# Sciatic nerve of 4-week-old male mice 7 days after spared nerve injury versus sham surgery

Spared nerve injury is a neuropathic pain model. Two of the three terminal branches of the sciatic nerve, the tibial and common peroneal, are ligated and cut, and the sural branch is left intact. In sham-operated mice the nerve is exposed but not damaged. Sciatic nerves from young male mice were compared one week after surgery.

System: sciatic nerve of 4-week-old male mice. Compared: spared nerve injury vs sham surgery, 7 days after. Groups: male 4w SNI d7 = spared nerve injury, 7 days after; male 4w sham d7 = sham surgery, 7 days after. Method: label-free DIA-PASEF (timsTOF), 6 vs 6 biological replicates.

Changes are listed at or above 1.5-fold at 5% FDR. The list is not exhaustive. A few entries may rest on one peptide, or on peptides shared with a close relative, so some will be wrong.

Of 7329 proteins tested, 61 were higher and 24 lower in “male 4w SNI d7” than in “male 4w sham d7”.

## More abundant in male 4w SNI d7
Arg1, Arginase-1	7.2x, 6/6 agree
Gap43, Neuromodulin	5x, 6/6 agree
Stmn2, Stathmin-2	3.6x, 6/6 agree
Slc18a3, Vesicular acetylcholine transporter	2.9x, 6/6 agree
Vgf, Neurosecretory protein VGF	2.8x, 6/6 agree
Gfra1, GDNF family receptor alpha-1	2.8x, 6/6 agree
Tnc, Tenascin	2.7x, 6/6 agree
Syngr3, Synaptogyrin-3	2.7x, 6/6 agree
Flrt3, Leucine-rich repeat transmembrane protein FLRT3	2.6x, 6/6 agree
Rab3c, Ras-related protein Rab-3C	2.5x, 6/6 agree
Crym, Ketimine reductase mu-crystallin	2.5x, 6/6 agree
Abca1, Phospholipid-transporting ATPase ABCA1	2.3x, 6/6 agree
Lyz1/Lyz2, Lysozyme C-1	2.3x, 6/6 agree
Palm3, Paralemmin-3	2.2x, 6/6 agree
Ppef1, Serine/threonine-protein phosphatase with EF-hands 1	2.2x, 6/6 agree
Slc7a14, Solute carrier family 7 member 14	2.2x, 6/6 agree
Stmn3, Stathmin-3	2.2x, 6/6 agree
Pde1c, Dual specificity calcium/calmodulin-dependent 3',5'-cyclic nucleotide phosphodiesterase 1C	2.2x, 6/6 agree
Cacna2d1, Voltage-dependent calcium channel subunit alpha-2/delta-1	2.2x, 6/6 agree
Mmgt1, ER membrane protein complex subunit 5	2.1x, 6/6 agree
Serpinb2, Plasminogen activator inhibitor 2, macrophage	2.1x, 6/6 agree
Srxn1, Sulfiredoxin-1	2x, 6/6 agree
Ret, Proto-oncogene tyrosine-protein kinase receptor Ret	2x, 6/6 agree
Cend1, Cell cycle exit and neuronal differentiation protein 1	2x, 6/6 agree
Crabp1, Cellular retinoic acid-binding protein 1	2x, 6/6 agree
Aldh1a3, Retinaldehyde dehydrogenase 3	1.9x, 6/6 agree
Hexb, Beta-hexosaminidase subunit beta	1.9x, 6/6 agree
Plxna2/Plxna4, Plexin-A2	1.9x, 6/6 agree
Ctnna2, Catenin alpha-2	1.9x, 6/6 agree
Syn1, Synapsin-1	1.9x, 6/6 agree
Ear1, Eosinophil cationic protein 1	1.9x, 6/6 agree
Serpinb1a, Leukocyte elastase inhibitor A	1.8x, 6/6 agree
Plxna4, Plexin-A4	1.8x, 6/6 agree
Syp, Synaptophysin	1.8x, 6/6 agree
Ccdc92, Coiled-coil domain-containing protein 92	1.8x, 6/6 agree
Syt2, Synaptotagmin-2	1.8x, 6/6 agree
Tes, Testin	1.8x, 6/6 agree
Ptrh1, Probable peptidyl-tRNA hydrolase	1.7x, 6/6 agree
Syt1, Synaptotagmin-1	1.7x, 6/6 agree
Cd38, ADP-ribosyl cyclase/cyclic ADP-ribose hydrolase 1	1.7x, 6/6 agree
Retnlg, Resistin-like gamma	1.7x, 6/6 agree
Slc25a25, Mitochondrial adenyl nucleotide antiporter SLC25A25	1.7x, 6/6 agree
Clca3a1, Calcium-activated chloride channel regulator 3A-1	1.7x, 6/6 agree
Gfra3, GDNF family receptor alpha-3	1.7x, 6/6 agree
Tnik, Traf2 and NCK-interacting protein kinase	1.7x, 6/6 agree
Jpt1, Jupiter microtubule associated homolog 1	1.7x, 6/6 agree
Ccnd1, G1/S-specific cyclin-D1	1.7x, 6/6 agree
Agtpbp1, Cytosolic carboxypeptidase 1	1.6x, 6/6 agree
Rtn4, Reticulon-4	1.6x, 6/6 agree
Npl, N-acetylneuraminate lyase	1.6x, 6/6 agree
Trpv2, Transient receptor potential cation channel subfamily V member 2	1.6x, 6/6 agree
Chl1, Neural cell adhesion molecule L1-like protein	1.6x, 6/6 agree
Fam107b, Protein FAM107B	1.6x, 6/6 agree
Stab1, Stabilin-1	1.6x, 6/6 agree
Nrcam, Neuronal cell adhesion molecule	1.6x, 6/6 agree
Bcar1, Breast cancer anti-estrogen resistance protein 1	1.6x, 6/6 agree
Tgm2, Protein-glutamine gamma-glutamyltransferase 2	1.5x, 6/6 agree
Ctsb, Cathepsin B	1.5x, 6/6 agree
Gan, Gigaxonin	1.5x, 6/6 agree
Hspb1, Heat shock protein beta-1	1.5x, 6/6 agree
Ank2, Ankyrin-2	1.5x, 6/6 agree

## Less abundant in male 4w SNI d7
Hmgcs1, Hydroxymethylglutaryl-CoA synthase, cytoplasmic	2.3x, 6/6 agree
Rpl18, Large ribosomal subunit protein eL18	2.2x, 6/6 agree
Iigp1, Interferon-inducible GTPase 1	2.2x, 6/6 agree
Ifit1, Antiviral innate immune response effector IFIT1	2.1x, 6/6 agree
Fdft1, Squalene synthase	2x, 6/6 agree
Rpl15, Large ribosomal subunit protein eL15	2x, 6/6 agree
Mfap2, Microfibrillar-associated protein 2	1.9x, 6/6 agree
Sqle, Squalene monooxygenase	1.9x, 6/6 agree
Cyp51a1, Lanosterol 14-alpha demethylase	1.8x, 6/6 agree
Ugt8, 2-hydroxyacylsphingosine 1-beta-galactosyltransferase	1.8x, 6/6 agree
Msmo1, Methylsterol monooxygenase 1	1.7x, 6/6 agree
Aacs, Acetoacetyl-CoA synthetase	1.7x, 6/6 agree
Th, Tyrosine 3-monooxygenase	1.7x, 6/6 agree
Lss, Lanosterol synthase	1.7x, 6/6 agree
Naaa, N-acylethanolamine-hydrolyzing acid amidase	1.7x, 6/6 agree
Tmem263, Transmembrane protein 263	1.6x, 6/6 agree
Nptx1, Neuronal pentraxin-1	1.6x, 5/5 agree
Tm7sf2, Delta(14)-sterol reductase TM7SF2	1.6x, 6/6 agree
Col14a1, Collagen alpha-1(XIV) chain	1.6x, 6/6 agree
Acp3, Prostatic acid phosphatase	1.6x, 6/6 agree
H2-DMa, Class II histocompatibility antigen, M alpha chain	1.5x, 6/6 agree
H2-Eb1	1.5x, 6/6 agree
Csprs/Sp100, Component of Sp100-rs	1.5x, 6/6 agree
Galnt16, Polypeptide N-acetylgalactosaminyltransferase 16	1.5x, 6/6 agree

Growth-associated axonal proteins such as neuromodulin (Gap43) and stathmins 2 and 3 rise, as does arginase-1, a marker of repair-type macrophages. Several cholesterol-synthesis enzymes (Hmgcs1, Fdft1, Sqle, Cyp51a1, Lss, Msmo1) fall, together with Ugt8, which makes galactocerebroside. This fits the reduced myelin lipid production expected as Schwann cells respond to axon injury.